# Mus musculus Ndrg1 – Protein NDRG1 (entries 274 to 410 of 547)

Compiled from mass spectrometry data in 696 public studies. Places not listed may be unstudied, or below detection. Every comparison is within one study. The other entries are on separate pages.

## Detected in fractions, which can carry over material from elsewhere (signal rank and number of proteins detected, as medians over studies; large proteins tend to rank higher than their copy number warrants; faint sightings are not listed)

* B16-F10 cells, extracellular vesicles  no. 310 of 1500 (1 study)
* 4T1 cells, extracellular vesicles  no. 270 of 1100 (1 study)
* brain, extracellular vesicles  no. 410 of 2100 (1 study)
* tail tendon, soluble fraction  no. 470 of 2600 (1 study)
* T-cell blasts, T-cell immunological synaptosomes  no. 550 of 3300 (1 study)
* striatum, synaptic membranes  no. 530 of 3000 (1 study)
* B16-F1R2 cells, extracellular vesicles  no. 390 of 1500 (1 study)
* synaptosomes  no. 550 of 3000 (1 study)
* MC38 cells, culture medium  no. 420 of 1800 (1 study)
* bone marrow, cytoplasm  no. 890 of 7300 (1 study)
* mesothelial cells, cytosol  no. 690 of 4200 (1 study)
* astrocytes, culture medium  no. 620 of 3400 (1 study)
* kidney tubular epithelial cells, mitochondria  no. 400 of 1400 (1 study)
* brain, membranes  no. 690 of 3900 (3 studies, 380 to 980)
* cerebral cortex, synaptosomes  no. 1000 of 8100 (1 study)
* retina, membranes  no. 750 of 4200 (1 study)
* brain, mitochondria  no. 580 of 2400 (1 study)
* hippocampus, synaptosomes  no. 890 of 5600 (2 studies, 860 to 920)
* striatum, synaptosomes  no. 1100 of 7800 (1 study)
* frontal cortex, synaptosomes  no. 670 of 3000 (1 study)
* inferior colliculus, synaptosome-enriched P2 fraction  no. 850 of 4700 (1 study)
* cerebellum, synaptic membranes  no. 690 of 3000 (1 study)
* hippocampus, cytosol  no. 1100 of 7800 (1 study)
* brain endothelial cells, extracellular vesicles  no. 900 of 4900 (1 study)
* hippocampus, synaptic membranes  no. 720 of 2900 (1 study)
* spinal cord, insoluble fraction  no. 880 of 3800 (1 study)
* cerebral cortex, cytosol  no. 1300 of 8200 (1 study)
* retina outer nuclear layer, outer nuclear layer  no. 840 of 3200 (1 study)
* cancer-associated fibroblasts, culture medium  no. 880 of 3400 (1 study)
* bone marrow neutrophils, neutrophil extracellular traps (Mus musculus with SFTS virus)  no. 1000 of 4200 (1 study)
* T-cell blasts, exosomes  no. 960 of 3500 (1 study)
* brain, synaptoneurosomes  no. 1300 of 4300 (1 study)
* mesothelial cells, membranes  no. 1500 of 6000 (1 study)
* heart, membranes  no. 1400 of 4900 (1 study)
* C2C12 cells, cytoplasm  no. 1800 of 6900 (1 study)
* gonadal white adipocytes, culture medium  no. 1800 of 6900 (1 study)
* lung, nuclear extract  no. 1900 of 7400 (1 study)
* cerebral cortex, synaptoneurosomes  no. 2500 of 8600 (1 study)

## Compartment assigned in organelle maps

* cytosol  RAW264.7 cells
* cytoplasm  liver

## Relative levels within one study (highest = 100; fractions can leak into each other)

* kidney 100, brain 29, liver 12
* kidney 100, lung 3, thymus 2, spleen 1
* blastocyst 100, late 1-cell embryo 41, late 2-cell embryo 29, MII oocytes 27, down to 8-cell embryo 9
* BV-2 cells 100, microglia 21, cultured microglia 7
* kidney 100, brain 26, liver 18
* kidney 100, brain 12, large intestine 10, subcutaneous white adipose tissue 7, down to liver 2
* sciatic nerve 100, dorsal root ganglion 43, dorsal spinal cord 28, paw skin 7
* tectum 100, septum 99, striatum 97, cerebellum 76, down to hippocampus 46
* fractions of 4T1 cells: large extracellular vesicles 100, 2800 g pellet 93, small extracellular vesicles 35, blebbisomes 20, down to motile vesicles 6

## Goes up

* secreted proteins in concentrated culture supernatant of mouse 9091 pancreatic cancer cells | trametinib plus nintedanib (7 days) vs untreated | 2-fold (n=3)
* amniotic fluid of mouse fetuses | day 17 vs day 11 | 27-fold (n=3)
* whole aorta of Srf-floxed mice treated with tamoxifen | smooth muscle Srf knockout vs Cre-negative control | 1.6-fold (n=6)
* primary B cells from mouse lymph nodes | MYCi361 vs untreated, both activated | 2.2-fold (n=3)
* B cells purified from lymph nodes of adult C57BL/6 mice | anti-CD40 + IL-4 (40 h) vs naive | 1.9-fold (n=3)
* B cells purified from lymph nodes of adult C57BL/6 mice | anti-IgM (40 h) vs naive | 3.1-fold (n=3)
* B cells purified from lymph nodes of adult C57BL/6 mice | anti-IgM + anti-CD40 (40 h) vs naive | 3.2-fold (n=3)
* B cells purified from lymph nodes of adult C57BL/6 mice | anti-IgM + anti-CD40 + IL-4 (40 h) vs naive | 6.8-fold (n=3)
* B cells purified from lymph nodes of adult C57BL/6 mice | anti-IgM + IL-4 (40 h) vs naive | 7.6-fold (n=3)
* blastocysts from C57BL/6J female x PWK/PhJ male mice, cultured in vitro from 8-cell embryos vs full-grown oocytes of C57BL/6J female mice | blastocyst vs full-grown oocyte | quantified only in Blastocyst (n=2)
* single pre-implantation mouse embryos | mTOR inhibitor (2 days) vs normal E4.5 | 1.8-fold (n=5)
* brain of mice | aged vs postnatal day 25 | 3.6-fold (n=3)
* C2C12 mouse myotubes | sorafenib vs DMSO | 2.5-fold (n=3)
* cultured Kras-driven mouse cancer cells (PMXS vector control line) | 24 h starvation vs untreated | 1.9-fold (n=3)
* CD8 T cells from spleen of mice | Ant2 knockout vs wild type | quantified only in Ant2 knockout (n=5)
* CD8+ T cells from wild-type mice | Foxk1 knockout vs wild type, CD3/CD28 stimulation for 24 h | 2.8-fold (n=4)
* CD8+ T cells from wild-type mice | CD3/CD28 stimulation for 48 h vs not stimulated, Foxk1 knockout | 2-fold (n=4)
* mouse embryonic fibroblasts and early iPSC colonies during reprogramming with Yamanaka factors | day 3 vs day 0 of reprogramming, wild-type | 2.6-fold (n=3)
* mouse embryonic fibroblasts and early iPSC colonies during reprogramming with Yamanaka factors | day 3 vs day 0 of reprogramming, CYLD-deficient | 1.9-fold (n=3)
* TRF2ts Trf2-/-;p53-/- mouse embryonic fibroblasts | LB100 vs control shRNA without drug, both after 3 h telomere uncapping at 37 °C | 2.5-fold (n=3)
* mouse EPP2 pancreatic cancer cells with doxycycline-induced Cas9 | Ctu1 knockout vs control, both with 50 nM rapamycin | 1.5-fold (n=5)
* mouse EPP2 pancreatic cancer cells with doxycycline-induced Cas9 | Elp3 knockout vs control, both with 50 nM rapamycin | 2-fold (n=5)
* mouse EPP2 pancreatic cancer cells with doxycycline-induced Cas9 | 50 nM rapamycin (40 h) vs DMSO in Ctu1 knockout cells | 1.6-fold (n=5)
* heart tissue of mice | Barth syndrome model vs wild type, both given solvent | 3.1-fold (n=3)
* mouse Hepa1-6 hepatoma cells | 6-AN/Cys@ZIF-8 (24 h) vs untreated | 5.3-fold (n=4)
* mini-gut organoids grown from mouse Lgr5+ intestinal stem cells in Matrigel | differentiated enterocyte-like state (Wnt inhibition with IWP-2) vs crypt-like state (Wnt stimulation with CHIR99021) | 7.4-fold (n=3)
* mini-gut organoids grown in Matrigel from mouse Lgr5+ intestinal stem cells | differentiated (Wnt inhibition, IWP-2) vs crypt-like (Wnt stimulation, CHIR99021) | 7.5-fold (n=3)
* J774.2 mouse macrophage cells | Mycobacterium tuberculosis infection (MOI 5, 24 h) vs uninfected | 1.5-fold (n=3)
* kidney of C57BL/6J mice | 4 weeks vs 1 week of age | 3.9-fold (n=10)
* left ventricle of adult mice | high-fat diet, L-NAME and chronic hypoxia vs standard chow diet | 1.5-fold (n=5)
* whole lenses of postnatal day 1 C57BL/6J mice vs whole lenses of embryonic day 15.5 C57BL/6J mice | postnatal day 1 vs embryonic day 15.5, wild type | 2.3-fold (n=3)
* whole lenses of postnatal day 30 C57BL/6J mice vs whole lenses of postnatal day 1 C57BL/6J mice | postnatal day 30 vs postnatal day 1, wild type | 2.7-fold (n=3)
* mitochondria isolated from liver of adult C3H/HeJ mice | DEN-induced tumor vs saline-treated liver | 4.8-fold (n=8)
* mitochondria isolated from liver of adult C3H/HeJ mice | DEN-induced tumor vs nontumor tissue of DEN-treated mice | 2.7-fold (n=9)
* livers of 5-week-old HyD-LIR flox/flox mice | hepatocyte-specific HyD-LIR-Venus expression (Alb-Cre) vs HyD-LIR flox/flox control without Cre | 5.2-fold
* livers of adult female mice after 24 h fasting | hepatocyte Tsc1 knockout with RagA GTP vs wild type | 1.3-fold (n=4)
* liver of mice | liver-specific Lonp1 knockout vs wild type | 2.2-fold (n=3)
* lung of adult C57BL/6J mice | bleomycin (21 days) vs PBS, in wild type | 1.4-fold (n=3)
* quiescent primary lung fibroblasts from mice, grown to confluence in culture | 450 mOsm/l medium vs 350 mOsm/l control, both at 37 °C | 1.5-fold (n=2)
* mouse lung tumor-derived cells expressing Eml4-Alk variant 3 | lorlatinib vs DMSO | 6.9-fold (n=4)
* mouse macrophages in culture | Neisseria OMVs (50 µg/mL, 24 h) vs PBS | 1.5-fold (n=3)
* MutuDC dendritic cell line from mouse | CpG vs mock | 1.9-fold (n=3)
* neocortex lysate of CD-1 mice | E15.5 vs E14 | 4.9-fold (n=3)
* polysome fraction from neocortex of CD-1 mice | E17 vs E15.5 | 1.9-fold (n=3)
* mouse NIH-3T3 fibroblasts | valinomycin vs vehicle | 3.1-fold (n=3)
* NIH3T3 mouse fibroblast stable clones expressing human Erk1 | day 3 vs day 1 after plating, Erk1 R84H | 1.8-fold (n=3)
* NIH 3T3 mouse fibroblasts embedded in 3D collagen type I matrices | anoxia vs normoxia, both in soft collagen matrix | 2.9-fold (n=3)
* NIH 3T3 mouse fibroblasts embedded in 3D collagen type I matrices | anoxia vs normoxia, both in stiff collagen matrix | 2.7-fold (n=3)
* pancreas of mice | cerulein-induced acute pancreatitis vs sham | 1.5-fold (n=6)
* mouse RAW264.7 macrophage cell line | IL-4 (48 h) vs untreated | 2.2-fold (n=3, technical repeats)
* skeletal muscle of C57BL/6N mice | CAG-TFAM overexpression vs control | 2.4-fold (n=4)
* spleen of C57BL/6J mice | 4 weeks vs 1 week of age | 2.1-fold (n=10)
* splenic B cells from adult C57BL/6J mice | fluvastatin pre-treatment vs none, both LPS + IL-4 in normal medium | 4.7-fold (n=4)
* synaptic membrane fraction from striatum of mice | glutamatergic neuron-specific Fbxo7 knockout vs wild type | 1.6-fold (n=3)
* testes of adult mice | Mov10l1 conditional knockout vs littermate control | 1.7-fold (n=5)

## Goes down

* adipocyte-derived extracellular vesicles from epididymal white adipose tissue of male C57BL/6J mice, isolated by ultracentrifugation | obese vs lean mice, ultracentrifugation-isolated AdEVs | 1.7-fold (n=4)
* primary B cells from mouse lymph nodes | activated vs naive | 2.1-fold (n=3)
* CD19+ B cells sorted from lymph nodes of adult C57BL/6 mice | LPS and IL-4 (24 h) vs naive | 3.1-fold (n=3)
* single pre-implantation mouse embryos | FOXO inhibitor vs none, both under mTOR inhibitor for 5 days | 1.6-fold (n=4)
* membrane fraction of bone marrow cells from INR leukemic mice co-cultured with bone marrow endothelial cells | Compound 27 Elovl1 inhibitor (7 days) vs vehicle | 2.1-fold (n=3)
* myelin purified from brains of mice | Fa2h knockout vs wild type, at 13 months of age | 1.5-fold (n=3)
* C2C12 mouse myoblast cells | Zbed6 knockout vs wild type | 2.4-fold
* primary CD4+ T cells from mice transduced with an empty vector | CD3/CD28 activation for 24 h vs non-stimulated, empty vector | 2.3-fold (n=4)
* primary CD4+ T cells from mice transduced with an empty vector | CD3/CD28 activation for 48 h vs non-stimulated, empty vector | 2.9-fold (n=4)
* activated CD8+ T cells from mice | MLN4924 vs untreated wild type | 3.9-fold (n=4)
* activated OT-1 CD8 T cells expanded in culture from mouse lymph nodes, fixed and sorted by cell cycle phase | late G1 (high phospho-Rb) vs G0/early G1 (low phospho-Rb) | 1.6-fold (n=3)
* cochleae of male BALB/c mice vs cochleae of adult male BALB/c mice | neonatal vs normal-hearing adult | 7.1-fold (n=3)
* EpCAM+ colonic epithelial cells sorted from distal colon of C57BL/6 mice | wild-type C. rodentium-attached cells (6 dpi) vs uninfected | 1.4-fold (n=3)
* astrocytes cultured from postnatal cerebral cortex of C57BL/6J mice | EGF + bFGF vs bFGF alone (10-day culture) | 2.2-fold (n=4)
* in vitro activated cytotoxic T lymphocytes from mouse, maintained in IL-2 | Usp30 knockout vs wild type, IL-2 maintained | 1.6-fold (n=4)
* in vitro activated cytotoxic T lymphocytes from mouse, maintained in IL-2 | Usp30 knockout vs wild type, both restimulated with anti-CD3 for 4.5 h plus cycloheximide | 1.8-fold (n=4)
* mouse embryonic fibroblasts and early iPSC colonies during reprogramming with Yamanaka factors | CYLD-deficient vs wild-type, day 3 of reprogramming | 2.3-fold (n=3)
* mouse embryonic fibroblasts and early iPSC colonies during reprogramming with Yamanaka factors | CYLD-deficient vs wild-type, day 4 of reprogramming | 2.9-fold (n=3)
* mouse embryonic stem cells (E14TG2a) differentiated towards epiblast-like cells | 72 h of epiblast-like cell induction vs untreated | 1.7-fold (n=4)
* mouse E14Tg2a embryonic stem cells | serum/LIF steady state vs 2iL ground state | 1.8-fold (n=3)
* epiblast-like cells differentiated for 48 h from mouse J1 embryonic stem cells vs naive mouse J1 embryonic stem cells cultured in 2i/LIF | epiblast-like cells (48 h differentiation) vs naive embryonic stem cells, both wild type | 3.3-fold (n=3)
* mouse HL-1 cardiomyocyte cells | hypoxia (10% O2) 48 h vs normoxia | 1.7-fold (n=3)
* RNA-crosslinked protein interface fraction (OOPS) of mouse iKras pancreatic ductal adenocarcinoma cells | Kras G12D induction (doxycycline 24 h) vs uninduced | 2-fold (n=6)
* organic phase (non-RNA-bound) protein fraction (OOPS) of mouse iKras pancreatic ductal adenocarcinoma cells | Kras G12D induction (doxycycline 24 h) vs uninduced | 2-fold (n=8)
* mouse iKras pancreatic ductal adenocarcinoma cells | Kras G12D induction (doxycycline 24 h) vs uninduced | 2.1-fold (n=2)
* immortalized adult-derived mouse microglial (IMG) cells | LPS (24 h) vs untreated, in Kdm5b knockout cells | 1.6-fold (n=3)
* immortalised bone marrow-derived macrophages (iBMDM) from mice, control sgRNA | LPS (12 h) vs untreated | 1.6-fold (n=4)
* immortalized bone-marrow-derived macrophages from mice | Pam3CSK4 priming then transfected Kdo2-lipid A vs untreated | 3.6-fold (n=3)
* immortalized mouse macrophages (wild type) | LPS (6 h) vs untreated | 5.3-fold (n=3)
* immortalized mouse macrophages (wild type) | LPS (24 h) vs untreated | 12-fold (n=3)
* immortalized mouse macrophages with CRISPR MARCKS knockout | LPS (6 h) vs untreated, in MARCKS knockout cells | 3.6-fold (n=3)
* immortalized mouse macrophages with CRISPR MARCKS knockout | LPS (24 h) vs untreated, in MARCKS knockout cells | 15-fold (n=3)
* kidney of adult mice | unilateral ureteral obstruction vs sham operation | 3.7-fold (n=5)